Laminin subunit alpha 1 (Lama1) in Rattus norvegicus

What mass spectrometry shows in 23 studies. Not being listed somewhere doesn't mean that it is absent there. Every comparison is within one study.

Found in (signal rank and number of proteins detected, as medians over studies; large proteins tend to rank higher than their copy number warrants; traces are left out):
• glomerulus  rank 440 of 6200 (1 study)
• urine  rank 400 of 1900 (1 study)
• neurointermediate lobe of pituitary  rank 900 of 7400 (2 studies, 340 to 1500)
• trigeminal ganglion  rank 880 of 4800 (1 study)
• kidney tubules  rank 1000 of 5900 (1 study)
• kidney  rank 1200 of 6200 (4 studies, 850 to 1300)
• heart primordium  rank 1500 of 7200 (1 study)
• primitive heart tube  rank 1600 of 7100 (1 study)
• cerebrospinal fluid  rank 620 of 990 (1 study)
• prostate  rank 1200 of 3900 (1 study)
• Sertoli cells  rank 1600 of 4400 (1 study)
• cochlea  rank 1300 of 2000 (1 study)
• spermatocytes  rank 2000 of 4300 (1 study)
• hippocampus  rank 2500 of 6800 (4 studies, 2200 to 4600)
• medial amygdala  rank 2100 of 4500 (1 study)
• spermatids  rank 2100 of 4200 (1 study)
• ovary  rank 1600 of 2400 (1 study)
• frontal cortex  rank 2800 of 6700 (1 study)
• cerebral cortex  rank 2300 of 3900 (1 study)
• testis  rank 2800 of 5600 (1 study)
• submandibular gland  rank 2700 of 4700 (1 study)
• cerebellum molecular layer  rank 3000 of 5100 (1 study)
• cerebellar white matter  rank 3100 of 4900 (1 study)

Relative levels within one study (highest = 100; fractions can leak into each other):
• kidney 100, testis 28, lung 23

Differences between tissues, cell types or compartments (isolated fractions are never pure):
• kidney vs liver, in Rattus norvegicus: quantified only in kidney (n=3)
• tubules vs glomeruli, after ex vivo perifusion, in Rattus norvegicus: 2.7× lower (n=3)
• lung vs kidney, in Rattus norvegicus: 4.6× lower (n=4)
• testis vs kidney, in Rattus norvegicus: 3.4× lower (n=4)